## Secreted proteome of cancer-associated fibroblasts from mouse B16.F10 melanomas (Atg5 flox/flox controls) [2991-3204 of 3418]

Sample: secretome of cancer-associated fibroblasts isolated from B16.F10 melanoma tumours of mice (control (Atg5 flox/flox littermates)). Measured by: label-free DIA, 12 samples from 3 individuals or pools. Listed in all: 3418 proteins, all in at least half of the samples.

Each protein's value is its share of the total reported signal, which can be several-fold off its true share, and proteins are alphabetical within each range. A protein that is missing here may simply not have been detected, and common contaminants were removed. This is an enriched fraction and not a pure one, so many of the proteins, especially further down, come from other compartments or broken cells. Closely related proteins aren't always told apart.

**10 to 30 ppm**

| gene name | protein id | name | annotated in |
| --- | --- | --- | --- |
| Adgra3 | Q7TT36 | Adhesion G protein-coupled receptor A3 | membrane |
| Adnp | Q9Z103 | Activity-dependent neuroprotector homeobox protein | nucleus and chromosome |
| Akap1 | O08715 | A-kinase anchor protein 1, mitochondrial | mitochondrion and endoplasmic reticulum |
| Amacr | O09174 | Alpha-methylacyl-CoA racemase | peroxisome and mitochondrion |
| Aox1 | O54754 | Aldehyde oxidase 1 | cytoplasm |
| Arfgap3 | Q9D8S3 | ADP-ribosylation factor GTPase-activating protein 3 | cytoplasm and Golgi |
| Arl1 | P61211 | ADP-ribosylation factor-like protein 1 | Golgi and membrane |
| Arl6ip1 | Q9JKW0 | ADP-ribosylation factor-like protein 6-interacting protein 1 | endomembrane system and endoplasmic reticulum |
| Arrdc1 | Q99KN1 | Arrestin domain-containing protein 1 | cell membrane |
| Atp6v0a1 | Q9Z1G4 | V-type proton ATPase 116 kDa subunit a 1 | cytoplasmic vesicle and clathrin-coated vesicle membrane |
| Basp1 | Q91XV3 | Brain acid soluble protein 1 | cell membrane and cell projection |
| Borcs5 | Q9D920 | BLOC-1-related complex subunit 5 | lysosome |
| Bysl | O54825 | Bystin | cytoplasm and nucleus |
| Capn1 | O35350 | Calpain-1 catalytic subunit | cytoplasm and cell membrane |
| Celf1 | P28659 | CUGBP Elav-like family member 1 | nucleus and cytoplasm |
| Cep170 | Q6A065 | Centrosomal protein of 170 kDa | cytoplasm and cytoskeleton |
| Chlsn | Q9CXL3 | Cholesin | secreted |
| Chrac1 | Q9JKP8 | Chromatin accessibility complex protein 1 | nucleus |
| Clybl | Q8R4N0 | Citramalyl-CoA lyase, mitochondrial | mitochondrion |
| Cnp | P16330 | 2',3'-cyclic-nucleotide 3'-phosphodiesterase | membrane and melanosome |
| Cnpy4 | Q8BQ47 | Protein canopy homolog 4 | secreted |
| Cntnap4 | Q99P47 | Contactin-associated protein-like 4 | presynaptic cell membrane |
| Col5a3 | Q9JLI2 | Collagen type V alpha 3 chain |  |
| Cops7b | Q8BV13 | COP9 signalosome complex subunit 7b | cytoplasm and nucleus |
| Copz2 | Q9JHH9 | Coatomer subunit zeta-2 | cytoplasm and cytosol |
| Ctnnbl1 | Q9CWL8 | Beta-catenin-like protein 1 | nucleus |
| Dnajb1 | Q9QYJ3 | DnaJ homolog subfamily B member 1 | cytoplasm and nucleus |
| Dohh | Q99LN9 | Deoxyhypusine hydroxylase |  |
| Eed | Q921E6 | Polycomb protein EED | nucleus and chromosome |
| Egfl7 | Q9QXT5 | Epidermal growth factor-like protein 7 | secreted and extracellular space |
| Ensa | P60840 | Alpha-endosulfine | cytoplasm |
| Fam89b | Q9QUI1 | Leucine repeat adapter protein 25 | cytoplasm and cell projection |
| Fryl | F8VQ05 | FRY-like transcription coactivator |  |
| Fstl1 | Q62356 | Follistatin-related protein 1 | secreted |
| Gas2l3 | Q3UWW6 | GAS2-like protein 3 | cytoplasm and cytoskeleton |
| Gatad2a | Q8CHY6 | Transcriptional repressor p66 alpha | nucleus and chromosome |
| Gins3 | Q9CY94 | DNA replication complex GINS protein PSF3 | nucleus and chromosome |
| Gltp | Q9JL62 | Glycolipid transfer protein | cytoplasm |
| Gm50478 | A0A494BB10 | Predicted gene, 50478 |  |
| Golga2 | Q921M4 | Golgin subfamily A member 2 | Golgi and endoplasmic reticulum |
| Golga5 | Q9QYE6 | Golgin subfamily A member 5 | Golgi |
| Hip1r | Q9JKY5 | Huntingtin-interacting protein 1-related protein | cytoplasm and perinuclear region |
| Hspbp1 | Q99P31 | Hsp70-binding protein 1 |  |
| Htra4 | A2RT60 | Serine protease HTRA4 | secreted |
| Ifi35 | Q9D8C4 | Interferon-induced 35 kDa protein homolog | cytoplasm and nucleus |
| IntS13 | Q8QZV7 | Integrator complex subunit 13 | nucleus and cytoplasm |
| Iws1 | Q8C1D8 | Protein IWS1 homolog | nucleus |
| Jup | Q02257 | Junction plakoglobin | cell junction and adherens junction |
| Kctd12 | Q6WVG3 | BTB/POZ domain-containing protein KCTD12 | presynaptic cell membrane and postsynaptic cell membrane |
| Kiaa1549 | Q68FD9 | UPF0606 protein KIAA1549 | membrane and cell projection |
| Klc4 | Q9DBS5 | Kinesin light chain 4 | cytoplasm and cytoskeleton |
| Lemd3 | Q9WU40 | Inner nuclear membrane protein Man1 | nucleus |
| Limd1 | Q9QXD8 | LIM domain-containing protein 1 | cytoplasm and nucleus |
| Lmo7 | E9PYF4 | LIM domain only 7 |  |
| Lrrc40 | Q9CRC8 | Leucine-rich repeat-containing protein 40 |  |
| Luc7l | Q9CYI4 | Putative RNA-binding protein Luc7-like 1 |  |
| Mamdc2 | Q8CG85 | MAM domain-containing protein 2 | secreted and extracellular space |
| Mettl13 | Q91YR5 | eEF1A lysine and N-terminal methyltransferase | cytoplasm and nucleus |
| Mgat1 | P27808 | Alpha-1,3-mannosyl-glycoprotein 2-beta-N-acetylglucosaminyltransferase | Golgi and cytoplasm |
| Naa30 | Q8CES0 | N-alpha-acetyltransferase 30 | cytoplasm and nucleus |
| Ndst1 | Q3UHN9 | Bifunctional heparan sulfate N-deacetylase/N-sulfotransferase 1 | Golgi |
| Ndufaf2 | Q59J78 | NADH dehydrogenase [ubiquinone] 1 alpha subcomplex assembly factor 2 | mitochondrion |
| Ndufv2 | Q9D6J6 | NADH dehydrogenase [ubiquinone] flavoprotein 2, mitochondrial | mitochondrion |
| Nomo1 | Q6GQT9 | BOS complex subunit NOMO1 | endoplasmic reticulum |
| Nt5c3a | Q9D020 | Cytosolic 5'-nucleotidase 3A | cytoplasm |
| Ntmt1 | Q8R2U4 | N-terminal Xaa-Pro-Lys N-methyltransferase 1 | nucleus |
| Nudt16 | Q6P3D0 | U8 snoRNA-decapping enzyme | nucleus and nucleolus |
| Nup35 | Q8R4R6 | Nucleoporin NUP35 | nucleus and nuclear pore complex |
| Optn | Q8K3K8 | Optineurin | cytoplasm and perinuclear region |
| Otud6b | Q8K2H2 | Deubiquitinase OTUD6B |  |
| Oxr1 | Q4KMM3 | Oxidation resistance protein 1 | mitochondrion and nucleus |
| Pak1ip1 | Q9DCE5 | p21-activated protein kinase-interacting protein 1 | nucleus and nucleolus |
| Pam | P97467 | Peptidyl-glycine alpha-amidating monooxygenase | cytoplasmic vesicle and secretory vesicle membrane |
| Pcid2 | Q8BFV2 | PCI domain-containing protein 2 | cytoplasm and nucleus |
| Pex19 | Q8VCI5 | Peroxisomal biogenesis factor 19 | cytoplasm and peroxisome |
| Phactr4 | Q501J7 | Phosphatase and actin regulator 4 | cytoplasm and cell projection |
| Phax | Q9JJT9 | Phosphorylated adapter RNA export protein | nucleus and nucleoplasm |
| Phldb1 | Q6PDH0 | Pleckstrin homology-like domain family B member 1 |  |
| Pik3c3 | Q6PF93 | Phosphatidylinositol 3-kinase catalytic subunit type 3 | midbody and late endosome |
| Pik3r4 | Q8VD65 | Phosphoinositide 3-kinase regulatory subunit 4 | late endosome and cytoplasmic vesicle |
| Pole3 | Q9JKP7 | DNA polymerase epsilon subunit 3 | nucleus |
| Polr2g | P62488 | DNA-directed RNA polymerase II subunit RPB7 | nucleus |
| Ptpn12 | P35831 | Tyrosine-protein phosphatase non-receptor type 12 | cytoplasm and cell junction |
| Rbpj | P31266 | Recombining binding protein suppressor of hairless | nucleus and cytoplasm |
| Sec61b | Q9CQS8 | Protein transport protein Sec61 subunit beta | endoplasmic reticulum |
| Septin6 | Q9R1T4 | Septin-6 | cytoplasm and cytoskeleton |
| Sfr1 | Q8BP27 | Swi5-dependent recombination DNA repair protein 1 homolog | nucleus |
| Snap29 | Q9ERB0 | Synaptosomal-associated protein 29 | cytoplasm and Golgi |
| Spats2 | Q8K1N4 | Spermatogenesis-associated serine-rich protein 2 | cytoplasm |
| Specc1 | Q5SXY1 | Cytospin-B | nucleus and membrane |
| Srp19 | Q9D7A6 | Signal recognition particle 19 kDa protein | cytoplasm and nucleus |
| Ssu72 | Q9CY97 | RNA polymerase II subunit A C-terminal domain phosphatase SSU72 | nucleus and cytoplasm |
| St3gal4 | Q91Y74 | CMP-N-acetylneuraminate-beta-galactosamide-alpha-2,3-sialyltransferase 4 | Golgi |
| Sucla2 | Q9Z2I9 | Succinate--CoA ligase [ADP-forming] subunit beta, mitochondrial | mitochondrion |
| Sumf2 | Q8BPG6 | Inactive C-alpha-formylglycine-generating enzyme 2 | endoplasmic reticulum |
| Syne1 | Q6ZWR6 | Nesprin-1 | nucleus and cytoplasm |
| Taco1 | Q8K0Z7 | Translational activator of cytochrome c oxidase 1 | mitochondrion |
| Taok1 | Q5F2E8 | Serine/threonine-protein kinase TAO1 | cytoplasm |
| Tgoln1 | Q62313 | Trans-Golgi network integral membrane protein 1 | cell membrane and Golgi |
| Thoc1 | Q8R3N6 | THO complex subunit 1 | nucleus and nucleoplasm |
| Tmed10 | Q9D1D4 | Transmembrane emp24 domain-containing protein 10 | endoplasmic reticulum and Golgi |
| Tom1l2 | Q5SRX1 | TOM1-like protein 2 |  |
| Tor2a | Q8R1J9 | Torsin-2A | endoplasmic reticulum |
| Trmt61a | Q80XC2 | tRNA (adenine(58)-N(1))-methyltransferase catalytic subunit TRMT61A | nucleus |
| Ttc3 | O88196 | E3 ubiquitin-protein ligase TTC3 | nucleus and cytoplasm |
| Ufsp2 | Q99K23 | Ufm1-specific protease 2 | endoplasmic reticulum and cytoplasm |
| Uqcrc2 | Q9DB77 | Cytochrome b-c1 complex subunit 2, mitochondrial | mitochondrion |
| Uqcrq | Q9CQ69 | Cytochrome b-c1 complex subunit 8 | mitochondrion |
| Vill | Q91YD6 | Villin-like protein |  |
| Vps26c | O35075 | Vacuolar protein sorting-associated protein 26C | endosome |
| Wdr37 | Q8CBE3 | WD repeat-containing protein 37 | cytoplasm and nucleus |
| Wdr55 | Q9CX97 | WD repeat-containing protein 55 | nucleus and nucleolus |
| Xrcc1 | Q60596 | DNA repair protein XRCC1 | nucleus and chromosome |
| Zc3h14 | Q8BJ05 | Zinc finger CCCH domain-containing protein 14 | nucleus |

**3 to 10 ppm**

| gene name | accession | protein | annotated in |
| --- | --- | --- | --- |
| Acox1 | Q9R0H0 | Peroxisomal acyl-coenzyme A oxidase 1 | peroxisome |
| Agap1 | Q8BXK8 | Arf-GAP with GTPase, ANK repeat and PH domain-containing protein 1 | cytoplasm |
| Aqr | Q8CFQ3 | RNA helicase aquarius | nucleus and nucleoplasm |
| Atp1b1 | P14094 | Sodium/potassium-transporting ATPase subunit beta-1 | cell membrane and apical cell membrane |
| Cd82 | P40237 | CD82 antigen | cell membrane and cytoplasmic vesicle |
| Cda | P56389 | Cytidine deaminase |  |
| Cdc16 | Q8R349 | Cell division cycle protein 16 homolog |  |
| Cdk5 | P49615 | Cyclin-dependent kinase 5 | nucleus and cytoplasm |
| Cdk5rap3 | Q99LM2 | CDK5 regulatory subunit-associated protein 3 | endoplasmic reticulum and cytoplasm |
| Cip2a | Q8BWY9 | Protein CIP2A | cytoplasm and chromosome |
| Commd2 | Q8BXC6 | COMM domain-containing protein 2 | cytoplasm |
| Ddx20 | Q9JJY4 | Probable ATP-dependent RNA helicase DDX20 | cytoplasm and nucleus |
| Ddx50 | Q99MJ9 | ATP-dependent RNA helicase DDX50 | nucleus and nucleolus |
| Dguok | Q9QX60 | Deoxyguanosine kinase, mitochondrial | mitochondrion and cytoplasm |
| Dnajc16 | Q80TN4 | DnaJ homolog subfamily C member 16 | endoplasmic reticulum |
| Dph5 | Q9CWQ0 | Diphthine methyl ester synthase |  |
| Dph7 | Q9CYU6 | Diphthine methyltransferase |  |
| Ech1 | O35459 | Delta(3,5)-Delta(2,4)-dienoyl-CoA isomerase, mitochondrial | mitochondrion and peroxisome |
| Elac2 | Q80Y81 | Zinc phosphodiesterase ELAC protein 2 | mitochondrion and nucleus |
| Eml3 | Q8VC03 | Echinoderm microtubule-associated protein-like 3 | cytoplasm and cytoskeleton |
| Eml6 | Q5SQM0 | Echinoderm microtubule-associated protein-like 6 | cytoplasm and cytoskeleton |
| Enpep | P16406 | Glutamyl aminopeptidase | cell membrane |
| ENSEMBL:ENSBTAP00000016046 | ENSEMBL:ENSBTAP00000016046 |  |  |
| Exoc1 | Q8R3S6 | Exocyst complex component 1 | midbody and midbody ring |
| Exoc4 | O35382 | Exocyst complex component 4 | midbody and midbody ring |
| Fkbp15 | Q6P9Q6 | FK506-binding protein 15 | cytoplasm and cell projection |
| Fmnl2 | A2APV2 | Formin-like protein 2 |  |
| Fmod | P50608 | Fibromodulin | secreted and extracellular space |
| Ftsj3 | Q9DBE9 | pre-rRNA 2'-O-ribose RNA methyltransferase FTSJ3 | nucleus and nucleolus |
| Gcfc2 | Q8BKT3 | Intron Large complex component GCFC2 | nucleus and nucleoplasm |
| Grcc10 | O35127 | Protein C10 | cytoplasm |
| Gstz1 | Q9WVL0 | Maleylacetoacetate isomerase | cytoplasm |
| Gtse1 | Q8R080 | G2 and S phase-expressed protein 1 | cytoplasm and cytoskeleton |
| Gxylt1 | Q3UHH8 | Glucoside xylosyltransferase 1 | membrane |
| Hadha | Q8BMS1 | Trifunctional enzyme subunit alpha, mitochondrial | mitochondrion |
| Herc4 | Q6PAV2 | Probable E3 ubiquitin-protein ligase HERC4 | cytoplasm and cytosol |
| Hmox2 | O70252 | Heme oxygenase 2 | microsome membrane and endoplasmic reticulum |
| Hs6st1 | Q9QYK5 | Heparan-sulfate 6-O-sulfotransferase 1 | membrane |
| Ids | Q08890 | Iduronate 2-sulfatase | lysosome |
| Ifi47 | Q61635 | GTP-binding protein |  |
| Ints3 | Q7TPD0 | Integrator complex subunit 3 | nucleus and cytoplasm |
| Itgb3 | O54890 | Integrin beta-3 | cell membrane and cell projection |
| Jmjd6 | Q9ERI5 | Bifunctional arginine demethylase and lysyl-hydroxylase JMJD6 | nucleus and nucleoplasm |
| Kntc1 | Q8C3Y4 | Kinetochore-associated protein 1 | cytoplasm and nucleus |
| Lbr | Q3U9G9 | Delta(14)-sterol reductase LBR | nucleus and cytoplasm |
| Llgl1 | Q80Y17 | Lethal(2) giant larvae protein homolog 1 | early endosome membrane and Golgi |
| Masp1 | P98064 | Mannan-binding lectin serine protease 1 | secreted |
| Mettl21A | Q9CQL0 | Protein N-lysine methyltransferase METTL21A | cytoplasm |
| Micall1 | Q8BGT6 | MICAL-like protein 1 | recycling endosome membrane and late endosome membrane |
| Mindy2 | Q6PDI6 | Ubiquitin carboxyl-terminal hydrolase MINDY-2 |  |
| Nadsyn1 | Q711T7 | Glutamine-dependent NAD(+) synthetase |  |
| Nbea | Q9EPN1 | Neurobeachin | membrane and endomembrane system |
| Ndufaf7 | Q9CWG8 | Protein arginine methyltransferase NDUFAF7, mitochondrial | mitochondrion |
| Nelfe | P19426 | Negative elongation factor E | nucleus and chromosome |
| Osbpl9 | A2A8Z1 | Oxysterol-binding protein-related protein 9 | late endosome membrane and Golgi |
| Papola | Q61183 | Poly(A) polymerase alpha | nucleus |
| Ppcdc | Q8BZB2 | Phosphopantothenoylcysteine decarboxylase |  |
| Ppm1h | Q3UYC0 | Protein phosphatase 1H | nucleus and cytoplasm |
| Ppp2r2d | Q925E7 | Serine/threonine-protein phosphatase 2A 55 kDa regulatory subunit B delta isoform | cytoplasm |
| Prim1 | P20664 | DNA primase small subunit |  |
| Prkag1 | O54950 | 5'-AMP-activated protein kinase subunit gamma-1 |  |
| Prrc2b | Q7TPM1 | Protein PRRC2B |  |
| Psme3ip1 | Q91WE2 | PSME3-interacting protein | nucleus |
| Pum3 | Q8BKS9 | Pumilio homolog 3 | nucleus and nucleolus |
| Rab27a | Q9ERI2 | Ras-related protein Rab-27A | membrane and melanosome |
| Rasa1 | E9PYG6 | RAS p21 protein activator 1 |  |
| Rbks | Q8R1Q9 | Ribokinase | cytoplasm and nucleus |
| Rbsn | Q80Y56 | Rabenosyn-5 | cell membrane and early endosome membrane |
| Rragc | Q99K70 | Ras-related GTP-binding protein C | cytoplasm and nucleus |
| Rsf1 | E9PWW9 | Remodeling and spacing factor 1 |  |
| Rtf1 | A2AQ19 | RNA polymerase-associated protein RTF1 homolog | nucleus and nucleoplasm |
| Sema4f | Q9Z123 | Semaphorin-4F | cell membrane and postsynaptic density |
| Serhl | Q9EPB5 | Serine hydrolase-like protein | cytoplasm and perinuclear region |
| Serpinb8 | O08800 | Serpin B8 | cytoplasm |
| Slc1a4 | O35874 | Neutral amino acid transporter A | membrane and melanosome |
| Slc7a6os | Q7TPE5 | Probable RNA polymerase II nuclear localization protein SLC7A6OS | cytoplasm and nucleus |
| Stag2 | O35638 | Cohesin subunit SA-2 | nucleus and chromosome |
| Stx17 | Q9D0I4 | Syntaxin-17 | endoplasmic reticulum and smooth endoplasmic reticulum membrane |
| Stx4 | P70452 | Syntaxin-4 | cell membrane and cell projection |
| Stxbp3 | Q60770 | Syntaxin-binding protein 3 | cytoplasm and cytosol |
| Synpo | Q8CC35 | Synaptopodin | cytoplasm and cytoskeleton |
| Syt4 | P40749 | Synaptotagmin-4 | cytoplasmic vesicle and secretory vesicle |
| Tbc1d13 | Q8R3D1 | TBC1 domain family member 13 | membrane and cytoplasm |
| Tdrd3 | Q91W18 | Tudor domain-containing protein 3 | cytoplasm and nucleus |
| Thada | A8C756 | tRNA (32-2'-O)-methyltransferase regulator THADA |  |
| Trappc4 | Q9ES56 | Trafficking protein particle complex subunit 4 | postsynaptic cell membrane and Golgi |
| Tsc2 | Q61037 | Tuberin | lysosome and cytoplasm |
| Tst | P52196 | Thiosulfate sulfurtransferase | mitochondrion |
| Txndc9 | Q9CQ79 | Thioredoxin domain-containing protein 9 | cytoplasm and nucleus |
| Ufl1 | Q8CCJ3 | E3 UFM1-protein ligase 1 | endoplasmic reticulum and cytoplasm |
| Upf2 | A2AT37 | Regulator of nonsense transcripts 2 | cytoplasm and perinuclear region |
| Uqcrc1 | Q9CZ13 | Cytochrome b-c1 complex subunit 1, mitochondrial | mitochondrion |
| Usp8 | Q80U87 | Ubiquitin carboxyl-terminal hydrolase 8 | cytoplasm and nucleus |
| Vps13c | Q8BX70 | Intermembrane lipid transfer protein VPS13C | mitochondrion and lipid droplet |
| Vps52 | Q8C754 | Vacuolar protein sorting-associated protein 52 homolog | Golgi and endosome membrane |
| Wdr81 | Q5ND34 | WD repeat-containing protein 81 | early endosome membrane and late endosome membrane |
| Xpnpep3 | B7ZMP1 | Xaa-Pro aminopeptidase 3 | mitochondrion and cytoplasm |
| Yes1 | Q04736 | Tyrosine-protein kinase Yes | cell membrane and cytoplasm |
| Ythdf2 | Q91YT7 | YTH domain-containing family protein 2 | cytoplasm and cytosol |
| Znf330 | Q922H9 | Zinc finger protein 330 | nucleus and nucleolus |